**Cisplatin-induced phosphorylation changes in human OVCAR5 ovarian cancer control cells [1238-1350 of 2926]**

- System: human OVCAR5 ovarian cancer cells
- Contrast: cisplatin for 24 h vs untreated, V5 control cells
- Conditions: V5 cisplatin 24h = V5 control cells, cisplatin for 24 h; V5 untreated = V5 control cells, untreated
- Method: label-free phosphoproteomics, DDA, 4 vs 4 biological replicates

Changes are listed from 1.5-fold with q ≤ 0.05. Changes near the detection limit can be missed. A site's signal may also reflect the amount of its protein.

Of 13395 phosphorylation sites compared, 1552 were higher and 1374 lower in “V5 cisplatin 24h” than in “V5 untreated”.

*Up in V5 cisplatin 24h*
symbol,site,accession,protein_name,fold,q
NUP153,S614,P49790,Nuclear pore complex protein Nup153,2.9x,0.005
NCOR2,S1775,Q9Y618,Nuclear receptor corepressor 2,2.9x,0.02
DDX24,S82,Q9GZR7,ATP-dependent RNA helicase DDX24,2.9x,0.05
SPINDOC,S148,Q9BUA3,Spindlin interactor and repressor of chromatin-binding protein,2.9x,0.04
ZMYM4,S104,Q5VZL5,Zinc finger MYM-type protein 4,2.9x,0.03
DMTN,S26,Q08495,Dematin,2.9x,0.01
C2orf49,T198,Q9BVC5,Ashwin,2.8x,0.05
TJP3,S319,O95049,Tight junction protein ZO-3,2.8x,0.006
PSD4,S143,Q8NDX1,PH and SEC7 domain-containing protein 4,2.8x,0.02
MRTFA,S454,Q969V6,Myocardin-related transcription factor A,2.8x,0.009
PDS5B,S1162,Q9NTI5,Sister chromatid cohesion protein PDS5 homolog B,2.8x,0.02
SIPA1L1,S1565,O43166,Signal-induced proliferation-associated 1-like protein 1,2.8x,0.03
PPP1R12A,S509,O14974,Protein phosphatase 1 regulatory subunit 12A,2.8x,0.01
PHLDB1,S583,Q86UU1,Pleckstrin homology-like domain family B member 1,2.8x,0.02
TRA2A,S86 and/or T88,Q13595,Transformer-2 protein homolog alpha,2.8x,0.01
OGFR,S585,Q9NZT2,Opioid growth factor receptor,2.8x,0.01
DNAJC17,S112,Q9NVM6,DnaJ homolog subfamily C member 17,2.8x,0.03
SRRM2,S2020 and/or T2022,Q9UQ35,Serine/arginine repetitive matrix protein 2,2.8x,0.04
AMOTL1,S906,Q8IY63,Angiomotin-like protein 1,2.8x,0.04
LMNA,S619,P02545,Prelamin-A/C,2.8x,0.01
USP34,T3381,Q70CQ2,Ubiquitin carboxyl-terminal hydrolase 34,2.8x,0.02
KMT2C,S89,Q8NEZ4,Histone-lysine N-methyltransferase 2C,2.8x,0.05
SENP6,S362,Q9GZR1,Sentrin-specific protease 6,2.8x,0.01
RSL1D1,T423,O76021,Ribosomal L1 domain-containing protein 1,2.8x,0.009
BCL9,T155,O00512,B-cell CLL/lymphoma 9 protein,2.8x,0.02
TNKS1BP1,S1621,Q9C0C2,182 kDa tankyrase-1-binding protein,2.8x,0.006
RAD51AP1,S120,Q96B01,RAD51-associated protein 1,2.8x,0.02
PCYT1A,S319,P49585,Choline-phosphate cytidylyltransferase A,2.8x,0.02
DIDO1,S805,Q9BTC0,Death-inducer obliterator 1,2.8x,0.01
PRKCI,S11,P41743,Protein kinase C iota type,2.8x,0.03
AAK1,S846,Q2M2I8,AP2-associated protein kinase 1,2.8x,0.01
TNKS1BP1,S1620,Q9C0C2,182 kDa tankyrase-1-binding protein,2.8x,0.007
FOXK2,S195,Q01167,Forkhead box protein K2,2.8x,0.02
GTF3C1,S1063,Q12789,General transcription factor 3C polypeptide 1,2.8x,0.02
CENPA,S19,P49450,Histone H3-like centromeric protein A,2.8x,0.03
OGFR,S517,Q9NZT2,Opioid growth factor receptor,2.8x,0.01
SORBS3,S545,O60504,Vinexin,2.8x,0.04
SRRM2,S1403,Q9UQ35,Serine/arginine repetitive matrix protein 2,2.8x,0.01
TJP2,S1068,Q9UDY2,Tight junction protein 2,2.8x,0.02
KLF3,S92,P57682,Krueppel-like factor 3,2.8x,0.01
NUMA1,S1991,Q14980,Nuclear mitotic apparatus protein 1,2.8x,0.02
USP42,S1222,Q9H9J4,Ubiquitin carboxyl-terminal hydrolase 42,2.8x,0.05
BAG3,S291,O95817,BAG family molecular chaperone regulator 3,2.8x,0.007
BRCA1,S1007 and/or S1009,P38398,Breast cancer type 1 susceptibility protein,2.8x,0.01
CDC42BPB,S1693,Q9Y5S2,Serine/threonine-protein kinase MRCK beta,2.8x,0.04
ZFC3H1,S809,O60293,Zinc finger C3H1 domain-containing protein,2.8x,0.02
MAP3K7,S454,O43318,Mitogen-activated protein kinase kinase kinase 7,2.8x,0.05
BCL9L,S942,Q86UU0,B-cell CLL/lymphoma 9-like protein,2.8x,0.007
SRRM1,S769,Q8IYB3,Serine/arginine repetitive matrix protein 1,2.8x,0.05
WNK1,S167,Q9H4A3,Serine/threonine-protein kinase WNK1,2.8x,0.03
PLCB4,S890,Q15147,"1-phosphatidylinositol 4,5-bisphosphate phosphodiesterase beta-4",2.8x,0.02
ZNF800,S426,Q2TB10,Zinc finger protein 800,2.8x,0.02
OSBPL5,S67,Q9H0X9,Oxysterol-binding protein-related protein 5,2.8x,0.01
MYBBP1A,S1267,Q9BQG0,Myb-binding protein 1A,2.8x,0.01
NCOR2,S2058,Q9Y618,Nuclear receptor corepressor 2,2.7x,0.005
ATG16L1,S255,Q676U5,Autophagy-related protein 16-1,2.7x,0.01

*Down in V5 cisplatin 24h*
gene,residue,protein_id,name,fold,q
ZC3H11A,S290,O75152,Zinc finger CCCH domain-containing protein 11A,2.3x,0.006
SORL1,S82,Q92673,Sortilin-related receptor,2.3x,0.01
AKAP12,S388,Q02952,A-kinase anchor protein 12,2.3x,0.01
PARVA,S28,Q9NVD7,Alpha-parvin,2.3x,0.03
TMEM131,S1363,Q92545,Transmembrane protein 131,2.3x,0.02
NFIC,S323,P08651,Nuclear factor 1 C-type,2.3x,0.03
AHNAK,S4850,Q09666,Neuroblast differentiation-associated protein AHNAK,2.3x,0.02
FLNA,S2327,P21333,Filamin-A,2.3x,0.03
PRKAB2,S108,O43741,5'-AMP-activated protein kinase subunit beta-2,2.3x,0.03
WRN,S1133,Q14191,Bifunctional 3'-5' exonuclease/ATP-dependent helicase WRN,2.3x,0.03
DCTPP1,S2,Q9H773,dCTP pyrophosphatase 1,2.3x,0.02
CEP170,T644,Q5SW79,Centrosomal protein of 170 kDa,2.3x,0.009
BOD1L1,S1531,Q8NFC6,Biorientation of chromosomes in cell division protein 1-like 1,2.3x,0.02
EHD2,S470,Q9NZN4,EH domain-containing protein 2,2.3x,0.02
DTX3L,S202,Q8TDB6,E3 ubiquitin-protein ligase DTX3L,2.3x,0.009
CDK11B/CDK11A,S589,P21127,Cyclin-dependent kinase 11B,2.3x,0.009
EPS15L1,S229,Q9UBC2,Epidermal growth factor receptor substrate 15-like 1,2.3x,0.009
RAF1,S642,P04049,RAF proto-oncogene serine/threonine-protein kinase,2.3x,0.02
TAX1BP1,S3,Q86VP1,Tax1-binding protein 1,2.3x,0.02
DKC1,S21,O60832,H/ACA ribonucleoprotein complex subunit DKC1,2.3x,0.009
GLYR1,S130,Q49A26,Cytokine-like nuclear factor N-PAC,2.3x,0.02
PAK4,S474,O96013,Serine/threonine-protein kinase PAK 4,2.3x,0.009
MMTAG2,S155,Q9BU76,Multiple myeloma tumor-associated protein 2,2.3x,0.04
AHNAK,S572,Q09666,Neuroblast differentiation-associated protein AHNAK,2.3x,0.02
MOB1A,T35,Q9H8S9,MOB kinase activator 1A,2.3x,0.04
RPS28,S23,P62857,Small ribosomal subunit protein eS28,2.3x,0.01
PMF1-BGLAP,S127,A0A087WT04,PMF1-BGLAP readthrough,2.3x,0.03
AMOTL2,S759,Q9Y2J4,Angiomotin-like protein 2,2.3x,0.02
ZYX,S143,Q15942,Zyxin,2.3x,0.02
ASAP1,S1008,Q9ULH1,"Arf-GAP with SH3 domain, ANK repeat and PH domain-containing protein 1",2.3x,0.04
SCAF1,S239,Q9H7N4,"Splicing factor, arginine/serine-rich 19",2.3x,0.02
RAPGEF1,S281,Q13905,Rap guanine nucleotide exchange factor 1,2.3x,0.04
MISP,S575,Q8IVT2,Mitotic interactor and substrate of PLK1,2.3x,0.009
PRPF6,S143,O94906,Pre-mRNA-processing factor 6,2.3x,0.03
ARHGEF2,S932,Q92974,Rho guanine nucleotide exchange factor 2,2.3x,0.02
LIMA1,S371,Q9UHB6,LIM domain and actin-binding protein 1,2.3x,0.04
MKI67,S538,P46013,Proliferation marker protein Ki-67,2.3x,0.01
TJP1,S1617,Q07157,Tight junction protein 1,2.3x,0.04
NCAPG,S1015,Q9BPX3,Condensin complex subunit 3,2.3x,0.008
NCAPH,S87,Q15003,Condensin complex subunit 2,2.3x,0.01
BRCA2,S3239,P51587,Breast cancer type 2 susceptibility protein,2.3x,0.02
HSPA4,S647,P34932,Heat shock 70 kDa protein 4,2.3x,0.03
FAM111B,S11,Q6SJ93,Serine protease FAM111B,2.3x,0.04
CDK16,S110,Q00536,Cyclin-dependent kinase 16,2.3x,0.04
USP5,S783,P45974,Ubiquitin carboxyl-terminal hydrolase 5,2.3x,0.01
THOC1,S2,Q96FV9,THO complex subunit 1,2.3x,0.04
GJA1,S255,P17302,Gap junction alpha-1 protein,2.3x,0.02
BRCA2,S1680,P51587,Breast cancer type 2 susceptibility protein,2.3x,0.03
MAP7D1,S576,Q3KQU3,MAP7 domain-containing protein 1,2.3x,0.01
EIF1,S2,P41567,Eukaryotic translation initiation factor 1,2.2x,0.03
SQSTM1,S272,Q13501,Sequestosome-1,2.2x,0.01
TASOR,S694,Q9UK61,Protein TASOR,2.2x,0.01
PHLDB2,S501,Q86SQ0,Pleckstrin homology-like domain family B member 2,2.2x,0.01
NAV3,S1113,Q8IVL0,Neuron navigator 3,2.2x,0.02
AKAP13,S1876,Q12802,A-kinase anchor protein 13,2.2x,0.03
PRRC2B,S226,Q5JSZ5,Protein PRRC2B,2.2x,0.02
SLC4A7,S1188,Q9Y6M7,Sodium bicarbonate cotransporter 3,2.2x,0.009